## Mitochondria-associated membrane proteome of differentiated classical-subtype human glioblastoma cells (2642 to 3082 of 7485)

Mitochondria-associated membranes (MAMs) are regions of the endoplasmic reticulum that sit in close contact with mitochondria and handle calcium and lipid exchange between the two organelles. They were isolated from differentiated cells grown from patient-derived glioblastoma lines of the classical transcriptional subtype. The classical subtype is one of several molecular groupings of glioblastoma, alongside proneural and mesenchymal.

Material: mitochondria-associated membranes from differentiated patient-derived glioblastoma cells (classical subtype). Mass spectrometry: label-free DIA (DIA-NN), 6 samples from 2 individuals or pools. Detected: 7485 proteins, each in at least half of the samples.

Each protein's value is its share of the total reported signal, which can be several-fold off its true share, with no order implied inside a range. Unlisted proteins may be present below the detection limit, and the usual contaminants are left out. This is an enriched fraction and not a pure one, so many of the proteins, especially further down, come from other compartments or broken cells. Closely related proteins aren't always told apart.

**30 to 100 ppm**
Gene name,Protein name,Annotated in
ADAM15,Disintegrin and metalloproteinase domain-containing protein 15,endomembrane system and cell junction
ADD2,Beta-adducin,cytoplasm and cytoskeleton
ADGRG1,Adhesion G-protein coupled receptor G1,cell membrane and secreted
AHCYL2,Adenosylhomocysteinase 3,cytoplasm and microsome
AMFR,E3 ubiquitin-protein ligase AMFR,endoplasmic reticulum
ANAPC7,Anaphase-promoting complex subunit 7,cytoplasm and cytoskeleton
AP1G1,AP-1 complex subunit gamma-1,Golgi and cytoplasmic vesicle
APTX,Aprataxin,nucleus and nucleoplasm
ASCC3,Activating signal cointegrator 1 complex subunit 3,nucleus and cytoplasm
ASH2L,Set1/Ash2 histone methyltransferase complex subunit ASH2,nucleus
ATP6V1G1,V-type proton ATPase subunit G 1,apical cell membrane
ATP6V1H,V-type proton ATPase subunit H,cytoplasmic vesicle and clathrin-coated vesicle membrane
BMS1,Ribosome biogenesis protein BMS1 homolog,nucleus and nucleolus
C11orf98,Uncharacterized protein C11orf98,
CADM4,Cell adhesion molecule 4,membrane
CCDC127,Coiled-coil domain-containing protein 127,
CCDC22,Coiled-coil domain-containing protein 22,endosome and cytoplasm
CCPG1,Cell cycle progression protein 1,cytoplasmic granule membrane
CD99,CD99 antigen,membrane
CEBPB,CCAAT/enhancer-binding protein beta,nucleus and cytoplasm
CEBPZ,CCAAT/enhancer-binding protein zeta,nucleus
CHAMP1,Chromosome alignment-maintaining phosphoprotein 1,nucleus and chromosome
CHD1L,Chromodomain-helicase-DNA-binding protein 1-like,nucleus and chromosome
CLINT1,Clathrin interactor 1,cytoplasm and perinuclear region
CLIP1,CAP-Gly domain-containing linker protein 1,cytoplasm and cytoskeleton
COG2,Conserved oligomeric Golgi complex subunit 2,Golgi
COL18A1,Collagen alpha-1(XVIII) chain,secreted and extracellular space
COTL1,Coactosin-like protein,cytoplasm and cytoskeleton
CPSF3,Cleavage and polyadenylation specificity factor subunit 3,nucleus
CRYZ,Quinone oxidoreductase,cytoplasm
CSNK1A1,Casein kinase I isoform alpha,cytoplasm and cytoskeleton
CSNK1D,Casein kinase I isoform delta,cytoplasm and nucleus
CSPG4,Chondroitin sulfate proteoglycan 4,cell membrane and apical cell membrane
CTSS,Cathepsin S,lysosome and secreted
CYP27A1,"Sterol 26-hydroxylase, mitochondrial",mitochondrion
DAAM2,Disheveled-associated activator of morphogenesis 2,
DDX24,ATP-dependent RNA helicase DDX24,cytoplasm and nucleus
DENR,Density-regulated protein,cytoplasm
DLG5,Disks large homolog 5,cell junction and cell membrane
DNTTIP2,Deoxynucleotidyltransferase terminal-interacting protein 2,nucleus and nucleolus
ECHDC1,Ethylmalonyl-CoA decarboxylase,cytoplasm and cytosol
ECPAS,Proteasome adapter and scaffold protein ECM29,endoplasmic reticulum and endosome
EFNB1,Ephrin-B1,cell membrane and membrane raft
EIF3G,Eukaryotic translation initiation factor 3 subunit G,cytoplasm and nucleus
ESCO1,N-acetyltransferase ESCO1,nucleus and chromosome
EXOG,"Nuclease EXOG, mitochondrial",mitochondrion
FADS1,Acyl-CoA (8-3)-desaturase,endoplasmic reticulum and mitochondrion
FAM20B,Glycosaminoglycan xylosylkinase,Golgi
FAM210B,"Protein FAM210B, mitochondrial",mitochondrion
FAM50A,Protein FAM50A,nucleus
FAT1,Protocadherin Fat 1,cell membrane and nucleus
FCRLA,Fc receptor-like A,cytoplasm
FIBP,Acidic fibroblast growth factor intracellular-binding protein,nucleus and endomembrane system
FKBP15,FK506-binding protein 15,cytoplasm and cell projection
FTH1,Ferritin heavy chain,cytoplasm and lysosome
GADD45GIP1,Large ribosomal subunit protein mL64,mitochondrion and nucleus
GFAP,Glial fibrillary acidic protein,cytoplasm
GFRA1,GDNF family receptor alpha-1,cell membrane and Golgi
GJA1,Gap junction alpha-1 protein,cell membrane and cell junction
GLCE,D-glucuronyl C5-epimerase,Golgi
GLE1,mRNA export factor GLE1,nucleus and cytoplasm
GNPTAB,N-acetylglucosamine-1-phosphotransferase subunits alpha/beta,Golgi
GRB2,Growth factor receptor-bound protein 2,nucleus and cytoplasm
GXYLT1,Glucoside xylosyltransferase 1,membrane
HEG1,Protein HEG homolog 1,cell membrane and cell junction
HFE,Hereditary hemochromatosis protein,cell membrane
HLTF,Helicase-like transcription factor,cytoplasm and nucleus
HOOK3,Protein Hook homolog 3,cytoplasm and cytoskeleton
HTT,Huntingtin,cytoplasm and nucleus
HUWE1,E3 ubiquitin-protein ligase HUWE1,cytoplasm and nucleus
IGSF8,Immunoglobulin superfamily member 8,cell membrane
ISCU,Iron-sulfur cluster assembly enzyme ISCU,mitochondrion and cytoplasm
KDM1A,Lysine-specific histone demethylase 1A,nucleus and chromosome
KIF22,Kinesin-like protein KIF22,nucleus and cytoplasm
KRR1,KRR1 small subunit processome component homolog,nucleus and nucleolus
LRRC1,Leucine-rich repeat-containing protein 1,cytoplasm and membrane
LRRFIP2,Leucine-rich repeat flightless-interacting protein 2,
MARCKSL1,MARCKS-related protein,cytoplasm and cytoskeleton
MBTPS2,Membrane-bound transcription factor site-2 protease,membrane and cytoplasm
MEAK7,MTOR-associated protein MEAK7,membrane and cytoplasm
MED1,Mediator of RNA polymerase II transcription subunit 1,nucleus
METAP1,Methionine aminopeptidase 1,cytoplasm
MPG,DNA-3-methyladenine glycosylase,cytoplasm and mitochondrion
MRPL53,Large ribosomal subunit protein mL53,mitochondrion
MRPS15,Small ribosomal subunit protein uS15m,mitochondrion
MRPS18A,Large ribosomal subunit protein mL66,mitochondrion
MRPS25,Small ribosomal subunit protein mS25,mitochondrion
MTIF2,"Translation initiation factor IF-2, mitochondrial",mitochondrion
MYCBP2,E3 ubiquitin-protein ligase MYCBP2,nucleus and cell projection
NACAD,NAC-alpha domain-containing protein 1,cytoplasm and nucleus
NDUFA11,NADH dehydrogenase [ubiquinone] 1 alpha subcomplex subunit 11,mitochondrion
NDUFB1,NADH dehydrogenase [ubiquinone] 1 beta subcomplex subunit 1,mitochondrion
NDUFB8,"NADH dehydrogenase [ubiquinone] 1 beta subcomplex subunit 8, mitochondrial",mitochondrion
NDUFS6,"NADH dehydrogenase [ubiquinone] iron-sulfur protein 6, mitochondrial",mitochondrion
NFYC,Nuclear transcription factor Y subunit gamma,nucleus
NOL10,Nucleolar protein 10,nucleus and nucleolus
NOP16,Nucleolar protein 16,nucleus and nucleolus
NUMBL,Numb-like protein,cytoplasm
OMA1,"Metalloendopeptidase OMA1, mitochondrial",mitochondrion
PAICS,Bifunctional phosphoribosylaminoimidazole carboxylase/phosphoribosylaminoimidazole succinocarboxamide synthetase,
PAK4,Serine/threonine-protein kinase PAK 4,cytoplasm
PANX1,Pannexin-1,cell membrane and endoplasmic reticulum
PARP14,Protein mono-ADP-ribosyltransferase PARP14,nucleus and cytoplasm
PCCA,"Propionyl-CoA carboxylase alpha chain, mitochondrial",mitochondrion
PCCB,"Propionyl-CoA carboxylase beta chain, mitochondrial",mitochondrion
PCNA,Proliferating cell nuclear antigen,nucleus
PDE1C,"Dual specificity calcium/calmodulin-dependent 3',5'-cyclic nucleotide phosphodiesterase 1C",lysosome
PEDS1,Plasmanylethanolamine desaturase 1,endoplasmic reticulum
PEX6,Peroxisomal ATPase PEX6,cytoplasm and cytosol
PIP5K1A,Phosphatidylinositol 4-phosphate 5-kinase type-1 alpha,cell membrane and cytoplasm
PKN2,Serine/threonine-protein kinase N2,cytoplasm and nucleus
PLS1,Plastin-1,cytoplasm and cell projection
POLD3,DNA polymerase delta subunit 3,cytoplasm and nucleus
PPM1G,Protein phosphatase 1G,cytoplasm and membrane
PPP1R9A,Neurabin-1,cytoplasm and cytoskeleton
PPP2R5C,Serine/threonine-protein phosphatase 2A 56 kDa regulatory subunit gamma isoform,nucleus and chromosome
PRKAA1,5'-AMP-activated protein kinase catalytic subunit alpha-1,cytoplasm and nucleus
PRKRA,Interferon-inducible double-stranded RNA-dependent protein kinase activator A,cytoplasm and perinuclear region
PRSS23,Serine protease 23,secreted
PSMC3,26S proteasome regulatory subunit 6A,cytoplasm and nucleus
PSMC4,26S proteasome regulatory subunit 6B,cytoplasm and nucleus
PSMC5,26S proteasome regulatory subunit 8,cytoplasm and nucleus
PSMC6,26S proteasome regulatory subunit 10B,cytoplasm and nucleus
PSMD1,26S proteasome non-ATPase regulatory subunit 1,
PSMD12,26S proteasome non-ATPase regulatory subunit 12,
PSMD3,26S proteasome non-ATPase regulatory subunit 3,
PSMD4,26S proteasome non-ATPase regulatory subunit 4,
PSMD5,26S proteasome non-ATPase regulatory subunit 5,
PSMD7,26S proteasome non-ATPase regulatory subunit 7,
PSME3,Proteasome activator complex subunit 3,nucleus and cytoplasm
PTGES3,Prostaglandin E synthase 3,cytoplasm
PTPN11,Tyrosine-protein phosphatase non-receptor type 11,cytoplasm and nucleus
PTPRS,Receptor-type tyrosine-protein phosphatase S,cell membrane and cell projection
PXMP2,Peroxisomal membrane protein 2,peroxisome
RAB12,Ras-related protein Rab-12,recycling endosome membrane and lysosome
RAD23B,UV excision repair protein RAD23 homolog B,nucleus and cytoplasm
RCC1L,RCC1-like G exchanging factor-like protein,mitochondrion
REEP3,Receptor expression-enhancing protein 3,endoplasmic reticulum
RGS19,Regulator of G-protein signaling 19,membrane
RHBDD1,Rhomboid-related protein 4,endoplasmic reticulum and mitochondrion
RIC8A,Chaperone Ric-8A,cytoplasm and cell cortex
RIGI,Antiviral innate immune response receptor RIG-I,cytoplasm and cell projection
RING1,E3 ubiquitin-protein ligase RING1,nucleus
RTN4IP1,"NAD(P)H oxidoreductase RTN4IP1, mitochondrial",mitochondrion
RUSF1,RUS family member 1,membrane
SDCBP,Syntenin-1,cell junction and focal adhesion
SEC23B,Protein transport protein Sec23B,cytoplasmic vesicle and copii-coated vesicle membrane
SERINC3,Serine incorporator 3,cell membrane and Golgi
SF3B6,Splicing factor 3B subunit 6,nucleus
SIL1,Nucleotide exchange factor SIL1,endoplasmic reticulum
SIPA1L1,Signal-induced proliferation-associated 1-like protein 1,cytoplasm and cytoskeleton
SKIC8,Superkiller complex protein 8,nucleus and cytoplasm
SLC26A6,Solute carrier family 26 member 6,cell membrane and apical cell membrane
SLC33A1,Acetyl-coenzyme A transporter 1,endoplasmic reticulum
SLC35F2,Solute carrier family 35 member F2,membrane
SLC7A11,Cystine/glutamate transporter,cell membrane and cell projection
SMAD5,Mothers against decapentaplegic homolog 5,cytoplasm and nucleus
SNX5,Sorting nexin-5,endosome and early endosome
SPHK2,Sphingosine kinase 2,cytoplasm and nucleus
SSB,Lupus La protein,nucleus
STK10,Serine/threonine-protein kinase 10,cell membrane
STK24,Serine/threonine-protein kinase 24,cytoplasm and nucleus
STX3,Syntaxin-3,apical cell membrane and nucleus
TIA1,Cytotoxic granule associated RNA binding protein TIA1,nucleus and cytoplasm
TIMM17A,Mitochondrial import inner membrane translocase subunit Tim17-A,mitochondrion
TIMM21,Mitochondrial import inner membrane translocase subunit Tim21,mitochondrion
TIMM22,Mitochondrial import inner membrane translocase subunit Tim22,mitochondrion
TMEM115,Transmembrane protein 115,Golgi
TMEM120A,Transmembrane protein 120A,cell membrane and nucleus
TMEM63B,Mechanosensitive cation channel TMEM63B,cell membrane and endoplasmic reticulum
TMUB1,Transmembrane and ubiquitin-like domain-containing protein 1,membrane and postsynaptic cell membrane
TMUB2,Transmembrane and ubiquitin-like domain-containing protein 2,membrane
TNFAIP2,Tumor necrosis factor alpha-induced protein 2,
TOMM34,Mitochondrial import receptor subunit TOM34,cytoplasm and mitochondrion
TOMM5,Mitochondrial import receptor subunit TOM5 homolog,mitochondrion
TPP2,Tripeptidyl-peptidase 2,cytoplasm and nucleus
TRIM2,Tripartite motif-containing protein 2,cytoplasm
TSR1,Pre-rRNA-processing protein TSR1 homolog,nucleus and nucleolus
TTC13,Tetratricopeptide repeat protein 13,
TUBGCP2,Gamma-tubulin complex component 2,cytoplasm and cytoskeleton
UQCC1,Ubiquinol-cytochrome c reductase complex assembly factor 1,mitochondrion and cytoplasmic vesicle
USE1,Vesicle transport protein USE1,endoplasmic reticulum
USP10,Ubiquitin carboxyl-terminal hydrolase 10,cytoplasm and nucleus
USP39,Ubiquitin carboxyl-terminal hydrolase 39,nucleus
UTP20,Small subunit processome component 20 homolog,nucleus and nucleolus
UTP4,U3 small nucleolar RNA-associated protein 4 homolog,nucleus and nucleolus
VARS2,"Valine--tRNA ligase, mitochondrial",mitochondrion
VEZT,Vezatin,cell membrane and cell projection
VPS36,Vacuolar protein-sorting-associated protein 36,cytoplasm and endosome
WARS2,"Tryptophan--tRNA ligase, mitochondrial",mitochondrion
WBP2,WW domain-binding protein 2,cytoplasm and nucleus
WDR76,WD repeat-containing protein 76,
XPC,DNA repair protein complementing XP-C cells,nucleus and chromosome
YARS1,"Tyrosine--tRNA ligase, cytoplasmic",cytoplasm and nucleus
ZDHHC20,Palmitoyltransferase ZDHHC20,Golgi and cell membrane
ZNF148,Zinc finger protein 148,nucleus
ZNF362,Zinc finger protein 362,nucleus

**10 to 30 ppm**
Gene,Protein name,Annotated in
ABLIM1,Actin-binding LIM protein 1,cytoplasm and cytoskeleton
ACAD11,Acyl-CoA dehydrogenase family member 11,peroxisome and mitochondrion
ACAD8,"Isobutyryl-CoA dehydrogenase, mitochondrial",mitochondrion
ADAM19,Disintegrin and metalloproteinase domain-containing protein 19,membrane
AIDA,"Axin interactor, dorsalization-associated protein",
AIMP2,Aminoacyl tRNA synthase complex-interacting multifunctional protein 2,cytoplasm and cytosol
AKAP12,A-kinase anchor protein 12,cytoplasm and cell cortex
AKR1C1,Aldo-keto reductase family 1 member C1,cytoplasm and cytosol
AMIGO2,Amphoterin-induced protein 2,cell membrane and nucleus
ANXA8,Annexin A8,
AP1M1,AP-1 complex subunit mu-1,Golgi and cytoplasmic vesicle
AP3B1,AP-3 complex subunit beta-1,cytoplasmic vesicle and clathrin-coated vesicle membrane
AP3D1,AP-3 complex subunit delta-1,cytoplasm and Golgi
AP3M1,AP-3 complex subunit mu-1,Golgi and cytoplasmic vesicle membrane
APPL2,DCC-interacting protein 13-beta,early endosome membrane and nucleus
ARID2,AT-rich interactive domain-containing protein 2,nucleus
ARL8A,ADP-ribosylation factor-like protein 8A,late endosome membrane and lysosome
ATXN2,Ataxin-2,cytoplasm
AURKB,Aurora kinase B,nucleus and chromosome
BCAS2,Pre-mRNA-splicing factor SPF27,nucleus and nucleolus
BCL2L1,Bcl-2-like protein 1,mitochondrion and cytoplasmic vesicle
BMP1,Bone morphogenetic protein 1,Golgi and secreted
BMPR2,Bone morphogenetic protein receptor type-2,cell membrane
BTF3,Transcription factor BTF3,cytoplasm and nucleus
BTN3A1,Butyrophilin subfamily 3 member A1,cell membrane
BUD31,Protein BUD31 homolog,nucleus
BZW1,eIF5-mimic protein 2,
C1GALT1,Glycoprotein-N-acetylgalactosamine 3-beta-galactosyltransferase 1,membrane
C2CD5,C2 domain-containing protein 5,cytoplasmic vesicle membrane and cytoplasm
CABIN1,Calcineurin-binding protein cabin-1,nucleus
CAMLG,Guided entry of tail-anchored proteins factor CAMLG,endoplasmic reticulum
CAPN2,Calpain-2 catalytic subunit,cytoplasm and cell membrane
CAVIN3,Caveolae-associated protein 3,cytoplasm and membrane
CBFB,Core-binding factor subunit beta,nucleus
CC2D1A,Coiled-coil and C2 domain-containing protein 1A,cytoplasm and nucleus
CCDC90B,"Coiled-coil domain-containing protein 90B, mitochondrial",mitochondrion
CD2AP,CD2-associated protein,cytoplasm and cytoskeleton
CELSR2,Cadherin EGF LAG seven-pass G-type receptor 2,cell membrane
CERS6,Ceramide synthase 6,endoplasmic reticulum
CETN2,Centrin-2,cytoplasm and cytoskeleton
CFL2,Cofilin-2,nucleus and cytoplasm
CHI3L1,Chitinase-3-like protein 1,secreted and extracellular space
CHLSN,Protein cholesin,secreted
CIT,Citron Rho-interacting kinase,cytoplasm
CLASP2,CLIP-associating protein 2,cytoplasm and cytoskeleton
CLIP2,CAP-Gly domain-containing linker protein 2,cytoplasm and cytoskeleton
COG7,Conserved oligomeric Golgi complex subunit 7,Golgi
COLGALT2,Procollagen galactosyltransferase 2,endoplasmic reticulum
COPS3,COP9 signalosome complex subunit 3,cytoplasm and nucleus
COPS7A,COP9 signalosome complex subunit 7a,cytoplasm and nucleus
CORO2B,Coronin-2B,cytoplasm and cytoskeleton
CSNK2B,Casein kinase II subunit beta,nucleus
CTSL,Procathepsin L,lysosome and apical cell membrane
CUTA,Protein CutA,
CUTC,Copper homeostasis protein cutC homolog,cytoplasm and nucleus
CXXC5,CXXC-type zinc finger protein 5,nucleus and cytoplasm
DCAF13,DDB1- and CUL4-associated factor 13,nucleus and nucleolus
DDX19A,ATP-dependent RNA helicase DDX19A,cytoplasm and nucleus
DDX39A,ATP-dependent RNA helicase DDX39A,nucleus and cytoplasm
DDX42,ATP-dependent RNA helicase DDX42,cytoplasm and nucleus
DENND2B,DENN domain-containing protein 2B,cytoplasm and cell cortex
DGLUCY,"D-glutamate cyclase, mitochondrial",mitochondrion
DHX29,ATP-dependent RNA helicase DHX29,cytoplasm
DIMT1,Dimethyladenosine transferase,nucleus and nucleoplasm
DIP2B,Disco-interacting protein 2 homolog B,cell projection and dendrite
DMAC2,Distal membrane-arm assembly complex protein 2,mitochondrion
DMAC2L,"ATP synthase subunit s, mitochondrial",mitochondrion
DMD,Dystrophin,cell membrane and sarcolemma
DNAJB14,DnaJ homolog subfamily B member 14,endoplasmic reticulum and nucleus
DNAJB6,DnaJ homolog subfamily B member 6,cytoplasm and perinuclear region
DNAJC16,DnaJ homolog subfamily C member 16,endoplasmic reticulum
EED,Polycomb protein EED,nucleus and chromosome
EHMT2,Histone-lysine N-methyltransferase EHMT2,nucleus and chromosome
EIF1AX,"Eukaryotic translation initiation factor 1A, X-chromosomal",cytoplasm
EOGT,EGF domain-specific O-linked N-acetylglucosamine transferase,endoplasmic reticulum
EPN2,Epsin-2,cytoplasm and cytoplasmic vesicle
ERBB2,Receptor tyrosine-protein kinase erbB-2,cell membrane and cell projection
ERH,Enhancer of rudimentary homolog,nucleus
EXOC6B,Exocyst complex component 6B,
EXOSC10,Exosome complex component 10,cytoplasm and nucleus
FAHD2A,"Oxaloacetate tautomerase FAHD2A, mitochondrial",mitochondrion
FAM136A,Protein FAM136A,
FAM210A,Protein FAM210A,membrane and mitochondrion
FAM3A,Protein FAM3A,secreted
FASTKD2,"FAST kinase domain-containing protein 2, mitochondrial",mitochondrion
FASTKD5,"FAST kinase domain-containing protein 5, mitochondrial",mitochondrion
FBLN1,Fibulin-1,secreted and extracellular space
FGFR1,Fibroblast growth factor receptor 1,cell membrane and nucleus
FIS1,Mitochondrial fission 1 protein,mitochondrion and peroxisome
FXR2,RNA-binding protein FXR2,cytoplasm and cytoplasmic ribonucleoprotein granule
GGT7,Glutathione hydrolase 7,membrane
GLB1,Beta-galactosidase,lysosome and cytoplasm
GLIPR1,Glioma pathogenesis-related protein 1,membrane
GNAO1,Guanine nucleotide-binding protein G(o) subunit alpha,cell membrane and membrane
GOLGA7,Golgin subfamily A member 7,Golgi
GOLPH3,Golgi phosphoprotein 3,Golgi and mitochondrion
GPR107,Protein GPR107,cell membrane and Golgi
GPX1,Glutathione peroxidase 1,cytoplasm and mitochondrion
GTF2H1,General transcription factor IIH subunit 1,nucleus
GTF3C2,General transcription factor 3C polypeptide 2,nucleus
GTF3C5,General transcription factor 3C polypeptide 5,nucleus
HDGFL3,Hepatoma-derived growth factor-related protein 3,nucleus
HELLS,Lymphoid-specific helicase,nucleus
HIRA,Protein HIRA,nucleus and pml body
HMG20A,High mobility group protein 20A,nucleus
HPCAL1,Hippocalcin-like protein 1,membrane
HSD17B7,3-keto-steroid reductase/17-beta-hydroxysteroid dehydrogenase 7,endoplasmic reticulum
HSPA14,Heat shock 70 kDa protein 14,cytoplasm and cytosol
HSPG2,Basement membrane-specific heparan sulfate proteoglycan core protein,secreted and extracellular space
HSPH1,Heat shock protein 105 kDa,cytoplasm
IGF2BP2,Insulin-like growth factor 2 mRNA-binding protein 2,nucleus and cytoplasm
IMPDH2,Inosine-5'-monophosphate dehydrogenase 2,cytoplasm and nucleus
INTS3,Integrator complex subunit 3,nucleus and cytoplasm
ITGA11,Integrin alpha-11,membrane
ITGA4,Integrin alpha-4,membrane
ITIH5,Inter-alpha-trypsin inhibitor heavy chain H5,secreted
KMO,Kynurenine 3-monooxygenase,mitochondrion
KPNA3,Importin subunit alpha-4,cytoplasm and nucleus
KYAT3,Kynurenine--oxoglutarate transaminase 3,
L2HGDH,"L-2-hydroxyglutarate dehydrogenase, mitochondrial",mitochondrion
LAS1L,Ribosomal biogenesis protein LAS1L,nucleus and nucleolus
LAYN,Layilin,membrane
LOXL3,Lysyl oxidase homolog 3,secreted and extracellular space
LRCH1,Leucine-rich repeat and calponin homology domain-containing protein 1,cytoplasm
LYRM4,LYR motif-containing protein 4,mitochondrion and nucleus
MANEA,"Glycoprotein endo-alpha-1,2-mannosidase",Golgi
MBLAC2,Acyl-coenzyme A thioesterase MBLAC2,endoplasmic reticulum and cell membrane
MBOAT1,Membrane-bound glycerophospholipid O-acyltransferase 1,endoplasmic reticulum
MBOAT2,Membrane-bound glycerophospholipid O-acyltransferase 2,endoplasmic reticulum
MCUR1,Mitochondrial calcium uniporter regulator 1,mitochondrion
MICA,MHC class I polypeptide-related sequence A,cell membrane and cytoplasm
MICALL2,MICAL-like protein 2,cell membrane and cell junction
MINK1,Misshapen-like kinase 1,cytoplasm and postsynaptic density
MOB1B/MOB1A,MOB kinase activator 1B,cytoplasm and nucleus
MORF4L2,Mortality factor 4-like protein 2,nucleus
MRPL2,Large ribosomal subunit protein uL2m,mitochondrion
MRPL21,Large ribosomal subunit protein bL21m,mitochondrion
MRPL24,Large ribosomal subunit protein uL24m,mitochondrion
MRPS14,Small ribosomal subunit protein uS14m,mitochondrion
MRPS24,Small ribosomal subunit protein uS3m,mitochondrion
MRTO4,mRNA turnover protein 4 homolog,nucleus and nucleolus
MTARC1,Mitochondrial amidoxime-reducing component 1,mitochondrion and membrane
MTMR6,"Phosphatidylinositol-3,5-bisphosphate 3-phosphatase MTMR6",cytoplasm and endoplasmic reticulum
NAP1L4,Nucleosome assembly protein 1-like 4,nucleus and cytoplasm
NDUFA12,NADH dehydrogenase [ubiquinone] 1 alpha subcomplex subunit 12,mitochondrion
NENF,Neudesin,secreted and extracellular space
NFXL1,NF-X1-type zinc finger protein NFXL1,membrane
NGFR,Tumor necrosis factor receptor superfamily member 16,cell membrane and cytoplasm
NIFK,MKI67 FHA domain-interacting nucleolar phosphoprotein,nucleus and nucleolus
NPC2,NPC intracellular cholesterol transporter 2,secreted and endoplasmic reticulum
OLA1,Obg-like ATPase 1,cytoplasm and nucleus
ORC5,Origin recognition complex subunit 5,nucleus and chromosome
PALS1,Protein PALS1,Golgi and cell membrane
PCDHB8,Protocadherin beta-8,cell membrane
PDZD8,PDZ domain-containing protein 8,endoplasmic reticulum
PGD,"6-phosphogluconate dehydrogenase, decarboxylating",cytoplasm
PHF10,PHD finger protein 10,nucleus
PHF14,PHD finger protein 14,nucleus and chromosome
PIGO,"GPI ethanolamine phosphate transferase 3, catalytic subunit",endoplasmic reticulum
PIH1D1,PIH1 domain-containing protein 1,nucleus
PIK3C2A,Phosphatidylinositol 4-phosphate 3-kinase C2 domain-containing subunit alpha,cell membrane and cytoplasmic vesicle
PIP4K2A,Phosphatidylinositol 5-phosphate 4-kinase type-2 alpha,cell membrane and nucleus
PKMYT1,Membrane-associated tyrosine- and threonine-specific cdc2-inhibitory kinase,endoplasmic reticulum and Golgi
PLXNA3,Plexin-A3,cell membrane
POLD1,DNA polymerase delta catalytic subunit,nucleus
POLR2H,"DNA-directed RNA polymerases I, II, and III subunit RPABC3",nucleus and nucleolus
PPIL1,Peptidyl-prolyl cis-trans isomerase-like 1,nucleus
PPP2CA,Serine/threonine-protein phosphatase 2A catalytic subunit alpha isoform,cytoplasm and nucleus
PRCP,Lysosomal Pro-X carboxypeptidase,lysosome
PRPF38A,Pre-mRNA-splicing factor 38A,nucleus
PRXL2A,Peroxiredoxin-like 2A,cytoplasm and secreted
PSMA2,Proteasome subunit alpha type-2,cytoplasm and nucleus
PSMA6,Proteasome subunit alpha type-6,cytoplasm and nucleus
PTPMT1,Phosphatidylglycerophosphatase and protein-tyrosine phosphatase 1,mitochondrion
PTPN2,Tyrosine-protein phosphatase non-receptor type 2,endoplasmic reticulum and nucleus
PTPRB,Receptor-type tyrosine-protein phosphatase beta,membrane
PWP2,Periodic tryptophan protein 2 homolog,nucleus and nucleolus
PXMP4,Peroxisomal membrane protein 4,peroxisome
RAB27B,Ras-related protein Rab-27B,membrane and late endosome
RASAL2,Ras GTPase-activating protein nGAP,
RBFOX2,RNA binding protein fox-1 homolog 2,nucleus and cytoplasm
RBM17,Splicing factor 45,nucleus
RBM26,RNA-binding protein 26,
RELL1,RELT-like protein 1,cell membrane
RFX1,MHC class II regulatory factor RFX1,nucleus
RINT1,RAD50-interacting protein 1,cytoplasm and endoplasmic reticulum
RMND1,Required for meiotic nuclear division protein 1 homolog,mitochondrion
RPS29,Small ribosomal subunit protein uS14,cytoplasm and cytosol
RPS4Y1,"Small ribosomal subunit protein eS4, Y isoform 1",
RRM1,Ribonucleoside-diphosphate reductase large subunit,cytoplasm
RRP8,Ribosomal RNA-processing protein 8,nucleus and nucleolus
SACS,Sacsin,cytoplasm
SART1,U4/U6.U5 tri-snRNP-associated protein 1,nucleus
SBF1,Myotubularin-related protein 5,cytoplasm and perinuclear region
SEC16A,Protein transport protein Sec16A,endoplasmic reticulum and Golgi
SH3BGRL3,SH3 domain-binding glutamic acid-rich-like protein 3,cytoplasm and cytosol
SIRPA,Tyrosine-protein phosphatase non-receptor type substrate 1,membrane
SKP1,S-phase kinase-associated protein 1,
SLC9A1,Sodium/hydrogen exchanger 1,cell membrane and basolateral cell membrane
SLU7,Pre-mRNA-splicing factor SLU7,nucleus and cytoplasm
SNRPE,Small nuclear ribonucleoprotein E,cytoplasm and cytosol
SNRPGP15/SNRPG,Putative small nuclear ribonucleoprotein G-like protein 15,nucleus
SORBS1,Sorbin and SH3 domain-containing protein 1,cell junction and adherens junction
SP1,Transcription factor Sp1,nucleus and cytoplasm
SPANXD/SPANXC,Sperm protein associated with the nucleus on the X chromosome D,cytoplasm and nucleus
SPOUT1,28S rRNA (uridine-N(3))-methyltransferase,cytoplasm and cytoskeleton
SPRYD7,SPRY domain-containing protein 7,
SPTBN2,"Spectrin beta chain, non-erythrocytic 2",cytoplasm and cytoskeleton
SQLE,Squalene monooxygenase,microsome membrane and endoplasmic reticulum
SRPX,Sushi repeat-containing protein SRPX,cell surface
ST7,Suppressor of tumorigenicity 7 protein,membrane
STBD1,Starch-binding domain-containing protein 1,preautophagosomal structure membrane and endoplasmic reticulum
SYMPK,Symplekin,cytoplasm and cytoskeleton
SYNJ2,Synaptojanin-2,cytoplasm and cell membrane
TALDO1,Transaldolase,nucleus and cytoplasm
TANC2,Protein TANC2,cell projection and dendritic spine
TBX2,T-box transcription factor TBX2,nucleus
TCTN3,Tectonic-3,membrane
TFCP2,Alpha-globin transcription factor CP2,nucleus
TMEM106B,Transmembrane protein 106B,late endosome membrane and lysosome
TMEM179B,Transmembrane protein 179B,membrane
TMEM181,Transmembrane protein 181,membrane
TMEM65,Transmembrane protein 65,cell membrane and mitochondrion
TTC19,"Tetratricopeptide repeat protein 19, mitochondrial",mitochondrion
TTF2,Transcription termination factor 2,cytoplasm and nucleus
TWF2,Twinfilin-2,cytoplasm and cytoskeleton
UBE2I,SUMO-conjugating enzyme UBC9,nucleus and cytoplasm
UBE2N,Ubiquitin-conjugating enzyme E2 N,nucleus and cytoplasm
UBP1,Upstream-binding protein 1,nucleus
UFC1,Ubiquitin-fold modifier-conjugating enzyme 1,
UNC80,Protein unc-80 homolog,cell membrane
UQCRB,Cytochrome b-c1 complex subunit 7,mitochondrion
UTP11,Probable U3 small nucleolar RNA-associated protein 11,nucleus and nucleolus
VAMP2,Vesicle-associated membrane protein 2,cytoplasmic vesicle and secretory vesicle
VMA22,Vacuolar ATPase assembly protein VMA22,endosome and lysosome
VPS13A,Intermembrane lipid transfer protein VPS13A,mitochondrion and endoplasmic reticulum
VPS18,Vacuolar protein sorting-associated protein 18 homolog,late endosome membrane and lysosome
VPS4A,Vacuolar protein sorting-associated protein 4A,late endosome membrane and midbody
WARS1,"Tryptophan--tRNA ligase, cytoplasmic",cytoplasm
WDR11,WD repeat-containing protein 11,cytoplasm and cytoskeleton
ZBTB7A,Zinc finger and BTB domain-containing protein 7A,nucleus
ZNF280C,Zinc finger protein 280C,nucleus
ZNF800,Zinc finger protein 800,nucleus
ZNFX1,NFX1-type zinc finger-containing protein 1,mitochondrion and cytoplasm